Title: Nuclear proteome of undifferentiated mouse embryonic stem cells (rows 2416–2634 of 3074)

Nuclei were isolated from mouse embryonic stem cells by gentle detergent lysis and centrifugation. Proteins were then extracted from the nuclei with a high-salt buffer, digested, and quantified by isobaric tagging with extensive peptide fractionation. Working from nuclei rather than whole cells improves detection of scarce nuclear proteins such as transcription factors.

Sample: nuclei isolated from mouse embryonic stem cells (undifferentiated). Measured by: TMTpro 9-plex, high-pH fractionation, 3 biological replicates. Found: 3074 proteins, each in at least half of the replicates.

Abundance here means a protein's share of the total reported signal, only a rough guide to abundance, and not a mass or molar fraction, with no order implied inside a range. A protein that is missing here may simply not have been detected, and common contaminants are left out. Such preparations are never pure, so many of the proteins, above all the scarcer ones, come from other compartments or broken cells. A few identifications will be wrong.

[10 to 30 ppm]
{"gene": "Aasdhppt", "usual_location": "cytoplasm and cytosol"}
{"gene": "Acad11", "usual_location": ""}
{"gene": "Aimp2", "usual_location": "cytoplasm and cytosol"}
{"gene": "Amotl2", "usual_location": ""}
{"gene": "Arhgap26", "usual_location": ""}
{"gene": "Arl6ip4", "usual_location": "nucleus and nucleolus"}
{"gene": "Atox1", "usual_location": ""}
{"gene": "Atp1b1", "usual_location": "cell membrane and apical cell membrane"}
{"gene": "Atp5pd", "usual_location": "mitochondrion"}
{"gene": "Atp5pf", "usual_location": "mitochondrion"}
{"gene": "Atp6v1b2", "usual_location": "apical cell membrane and melanosome"}
{"gene": "Bag1", "usual_location": "nucleus and cytoplasm"}
{"gene": "BC024063", "usual_location": ""}
{"gene": "Bcap31", "usual_location": "endoplasmic reticulum"}
{"gene": "Bcl7b", "usual_location": ""}
{"gene": "Bdh1", "usual_location": "mitochondrion"}
{"gene": "Brcc3", "usual_location": "nucleus and cytoplasm"}
{"gene": "Btf3l4", "usual_location": ""}
{"gene": "Camk2g", "usual_location": "sarcoplasmic reticulum membrane"}
{"gene": "Ccdc102a", "usual_location": ""}
{"gene": "Ccdc14", "usual_location": ""}
{"gene": "Cenpi", "usual_location": "nucleus and chromosome"}
{"gene": "Cenpo", "usual_location": "nucleus and chromosome"}
{"gene": "Cenpq", "usual_location": ""}
{"gene": "Cep170", "usual_location": "cytoplasm and cytoskeleton"}
{"gene": "Chek1", "usual_location": ""}
{"gene": "Chmp1b1", "usual_location": "cytoplasm and cytosol"}
{"gene": "Clip1", "usual_location": "cytoplasm and cytoskeleton"}
{"gene": "Cndp2", "usual_location": "cytoplasm"}
{"gene": "Cnot3", "usual_location": "nucleus and cytoplasm"}
{"gene": "Colgalt1", "usual_location": "endoplasmic reticulum"}
{"gene": "Cope", "usual_location": "cytoplasm and Golgi"}
{"gene": "Copg1", "usual_location": "cytoplasm and cytosol"}
{"gene": "Cstf2t", "usual_location": "nucleus"}
{"gene": "Cth", "usual_location": "cytoplasm"}
{"gene": "Cttnbp2nl", "usual_location": "cell projection and lamellipodium"}
{"gene": "Czib", "usual_location": ""}
{"gene": "Dach1", "usual_location": "nucleus"}
{"gene": "Dclk2", "usual_location": ""}
{"gene": "Dctn4", "usual_location": "cytoplasm and cytoskeleton"}
{"gene": "Dcun1d1", "usual_location": "nucleus and cytoplasm"}
{"gene": "Dcx", "usual_location": ""}
{"gene": "Dhfr", "usual_location": "mitochondrion and cytoplasm"}
{"gene": "Dlg3", "usual_location": ""}
{"gene": "Dock11", "usual_location": ""}
{"gene": "Dpysl3", "usual_location": "cytoplasm and cell projection"}
{"gene": "Dtymk", "usual_location": ""}
{"gene": "Ebf2", "usual_location": "nucleus"}
{"gene": "Edc3", "usual_location": "cytoplasm and p-body"}
{"gene": "Eif3k", "usual_location": "nucleus and cytoplasm"}
{"gene": "Emc8", "usual_location": "endoplasmic reticulum"}
{"gene": "Emg1", "usual_location": "nucleus and nucleolus"}
{"gene": "Emsy", "usual_location": ""}
{"gene": "Erc1", "usual_location": ""}
{"gene": "Ercc4", "usual_location": "nucleus and chromosome"}
{"gene": "Esco2", "usual_location": "nucleus and chromosome"}
{"gene": "Exog", "usual_location": "mitochondrion"}
{"gene": "Fabp5", "usual_location": "cytoplasm and nucleus"}
{"gene": "Fbxl18", "usual_location": ""}
{"gene": "Fech", "usual_location": ""}
{"gene": "Fignl1", "usual_location": "nucleus and cytoplasm"}
{"gene": "Flot2", "usual_location": "cell membrane and membrane"}
{"gene": "Fn1", "usual_location": ""}
{"gene": "Foxi3", "usual_location": "nucleus"}
{"gene": "Foxk1", "usual_location": "nucleus and cytoplasm"}
{"gene": "Foxn2", "usual_location": ""}
{"gene": "Foxp4", "usual_location": ""}
{"gene": "Fsd1", "usual_location": "cytoplasm and cytoskeleton"}
{"gene": "Gins3", "usual_location": "nucleus and chromosome"}
{"gene": "Gins4", "usual_location": "nucleus and chromosome"}
{"gene": "Glipr2", "usual_location": "Golgi"}
{"gene": "Glod4", "usual_location": ""}
{"gene": "Gm14444", "usual_location": ""}
{"gene": "Gm27029", "usual_location": ""}
{"gene": "Gm6871", "usual_location": ""}
{"gene": "Gnl3l", "usual_location": "nucleus and nucleolus"}
{"gene": "Golga2", "usual_location": ""}
{"gene": "Gps2", "usual_location": "nucleus and mitochondrion"}
{"gene": "Gpt2", "usual_location": ""}
{"gene": "Grk6", "usual_location": ""}
{"gene": "Hacd2", "usual_location": "endoplasmic reticulum"}
{"gene": "Haus6", "usual_location": ""}
{"gene": "Hmg20b", "usual_location": "nucleus and chromosome"}
{"gene": "Hmgcs1", "usual_location": "cytoplasm"}
{"gene": "Hmox1", "usual_location": "endoplasmic reticulum"}
{"gene": "Hspa1a", "usual_location": "cytoplasm and nucleus"}
{"gene": "Hspa2", "usual_location": "cytoplasm and cytoskeleton"}
{"gene": "Idh2", "usual_location": "mitochondrion"}
{"gene": "Impa1", "usual_location": ""}
{"gene": "Ing2", "usual_location": "nucleus"}
{"gene": "Insm1", "usual_location": "nucleus"}
{"gene": "Jpt2", "usual_location": "cytoplasm and nucleus"}
{"gene": "Kansl3", "usual_location": "nucleus and mitochondrion"}
{"gene": "Kat8", "usual_location": "nucleus and chromosome"}
{"gene": "Kdm1b", "usual_location": "nucleus and chromosome"}
{"gene": "Kdm2b", "usual_location": ""}
{"gene": "Kdm4b", "usual_location": "nucleus"}
{"gene": "Kif2a", "usual_location": "cytoplasm and cytoskeleton"}
{"gene": "Klf5", "usual_location": "nucleus"}
{"gene": "Leng8", "usual_location": ""}
{"gene": "Lias", "usual_location": "mitochondrion"}
{"gene": "Lonp2", "usual_location": "peroxisome"}
{"gene": "Map1s", "usual_location": ""}
{"gene": "Map4k4", "usual_location": ""}
{"gene": "Map7", "usual_location": ""}
{"gene": "Map7d1", "usual_location": ""}
{"gene": "Med10", "usual_location": ""}
{"gene": "Med8", "usual_location": "nucleus"}
{"gene": "Mef2d", "usual_location": "nucleus"}
{"gene": "Mlh1", "usual_location": "nucleus and chromosome"}
{"gene": "Mrpl16", "usual_location": "mitochondrion"}
{"gene": "Mrps22", "usual_location": "mitochondrion"}
{"gene": "Mrps27", "usual_location": "cytoplasm and mitochondrion"}
{"gene": "Mtfr1l", "usual_location": "mitochondrion"}
{"gene": "Myh7b", "usual_location": "membrane"}
{"gene": "Mynn", "usual_location": "nucleus"}
{"gene": "Myo10", "usual_location": "cytoplasm and cytosol"}
{"gene": "Myo1e", "usual_location": "cytoplasm and cell junction"}
{"gene": "Naa12", "usual_location": ""}
{"gene": "Nckap1", "usual_location": "cell membrane and cell projection"}
{"gene": "Ncoa3", "usual_location": ""}
{"gene": "Neurog2", "usual_location": ""}
{"gene": "Nme1", "usual_location": "cytoplasm and nucleus"}
{"gene": "Nsl1", "usual_location": ""}
{"gene": "Nsun5", "usual_location": "nucleus and nucleolus"}
{"gene": "Ofd1", "usual_location": ""}
{"gene": "Opa1", "usual_location": "mitochondrion"}
{"gene": "Osbpl11", "usual_location": "late endosome membrane and Golgi"}
{"gene": "Pacsin3", "usual_location": "cytoplasm and cell membrane"}
{"gene": "Pak1", "usual_location": "cytoplasm and cell junction"}
{"gene": "Pak4", "usual_location": "cytoplasm"}
{"gene": "Pdcd5", "usual_location": ""}
{"gene": "Pdcd7", "usual_location": "nucleus"}
{"gene": "Pdzd8", "usual_location": "endoplasmic reticulum"}
{"gene": "Pgam5", "usual_location": "mitochondrion"}
{"gene": "Phf12", "usual_location": "nucleus"}
{"gene": "Phf2", "usual_location": "nucleus and nucleolus"}
{"gene": "Pimreg", "usual_location": "nucleus and nucleolus"}
{"gene": "Pinx1", "usual_location": "nucleus and nucleolus"}
{"gene": "Pip4k2c", "usual_location": "endoplasmic reticulum and cytoplasm"}
{"gene": "Pkn2", "usual_location": "cytoplasm and nucleus"}
{"gene": "Plin3", "usual_location": "lipid droplet and endosome membrane"}
{"gene": "Pnpt1", "usual_location": "cytoplasm and mitochondrion"}
{"gene": "Poglut1", "usual_location": "endoplasmic reticulum"}
{"gene": "Ppil2", "usual_location": "nucleus"}
{"gene": "Prdm10", "usual_location": ""}
{"gene": "Psap", "usual_location": ""}
{"gene": "Ptms", "usual_location": ""}
{"gene": "Ptpn2", "usual_location": "endoplasmic reticulum and nucleus"}
{"gene": "Q80WR5", "usual_location": "nucleus"}
{"gene": "Q8K039", "usual_location": ""}
{"gene": "Qrich1", "usual_location": ""}
{"gene": "Rab14", "usual_location": "recycling endosome and early endosome membrane"}
{"gene": "Rab8a", "usual_location": "cell membrane and Golgi"}
{"gene": "Rbm45", "usual_location": "cytoplasm and nucleus"}
{"gene": "Rlim", "usual_location": "nucleus"}
{"gene": "Rnf169", "usual_location": "chromosome and nucleus"}
{"gene": "Rnf220", "usual_location": ""}
{"gene": "Rock1", "usual_location": "cytoplasm and cytoskeleton"}
{"gene": "Rp2", "usual_location": "cell membrane and cell projection"}
{"gene": "Rpap3", "usual_location": ""}
{"gene": "Rptor", "usual_location": "cytoplasm and lysosome"}
{"gene": "Scaf8", "usual_location": "nucleus"}
{"gene": "Senp2", "usual_location": "nucleus and nuclear pore complex"}
{"gene": "Septin8", "usual_location": ""}
{"gene": "Setd3", "usual_location": "cytoplasm and nucleus"}
{"gene": "Sgta", "usual_location": ""}
{"gene": "Sh3kbp1", "usual_location": "cytoplasm and cytoskeleton"}
{"gene": "Shtn1", "usual_location": "perikaryon and cell projection"}
{"gene": "Ski", "usual_location": ""}
{"gene": "Spindoc", "usual_location": "nucleus and chromosome"}
{"gene": "Srp68", "usual_location": "cytoplasm and nucleus"}
{"gene": "Stk24", "usual_location": "cytoplasm and nucleus"}
{"gene": "Stoml2", "usual_location": ""}
{"gene": "Sucla2", "usual_location": "mitochondrion"}
{"gene": "Suclg1", "usual_location": "mitochondrion"}
{"gene": "Sufu", "usual_location": "cytoplasm and nucleus"}
{"gene": "Tada2b", "usual_location": ""}
{"gene": "Taok3", "usual_location": "cytoplasm and cell membrane"}
{"gene": "Tbc1d15", "usual_location": "cytoplasm"}
{"gene": "Tbc1d31", "usual_location": "cytoplasm and cytoskeleton"}
{"gene": "Tbp", "usual_location": "nucleus"}
{"gene": "Tgif2", "usual_location": "nucleus"}
{"gene": "Thap12", "usual_location": ""}
{"gene": "Thoc2l", "usual_location": ""}
{"gene": "Thoc6", "usual_location": ""}
{"gene": "Thumpd1", "usual_location": ""}
{"gene": "Tle4", "usual_location": ""}
{"gene": "Tmod2", "usual_location": "cytoplasm and cytoskeleton"}
{"gene": "Tor1aip2", "usual_location": "endoplasmic reticulum and nucleus"}
{"gene": "Tpd52", "usual_location": ""}
{"gene": "Tpd52l2", "usual_location": ""}
{"gene": "Traf4", "usual_location": "cytoplasm and nucleus"}
{"gene": "Trub1", "usual_location": "nucleus and cytoplasm"}
{"gene": "Txndc9", "usual_location": ""}
{"gene": "Ubap2l", "usual_location": ""}
{"gene": "Ube2d2", "usual_location": ""}
{"gene": "Ube2l3", "usual_location": ""}
{"gene": "Uchl5", "usual_location": "cytoplasm and nucleus"}
{"gene": "Upp1", "usual_location": ""}
{"gene": "Usp22", "usual_location": "nucleus and cytoplasm"}
{"gene": "Vps4b", "usual_location": "late endosome membrane"}
{"gene": "Vps72", "usual_location": "nucleus"}
{"gene": "Xirp2", "usual_location": "cell junction"}
{"gene": "Zbed6", "usual_location": "nucleus and nucleolus"}
{"gene": "Zbtb21", "usual_location": ""}
{"gene": "Zbtb44", "usual_location": ""}
{"gene": "Zc3h10", "usual_location": "nucleus"}
{"gene": "Zc3h8", "usual_location": "nucleus"}
{"gene": "Zeb2", "usual_location": ""}
{"gene": "Zfp101", "usual_location": ""}
{"gene": "Zfp958", "usual_location": ""}
{"gene": "Zic5", "usual_location": "nucleus"}
{"gene": "Znf148", "usual_location": "nucleus"}
{"gene": "Znf330", "usual_location": "nucleus and nucleolus"}
{"gene": "Znf496", "usual_location": "nucleus"}
{"gene": "Znhit6", "usual_location": ""}
{"gene": "Zscan20", "usual_location": "nucleus"}
{"gene": "Zyx", "usual_location": "cytoplasm and cytoskeleton"}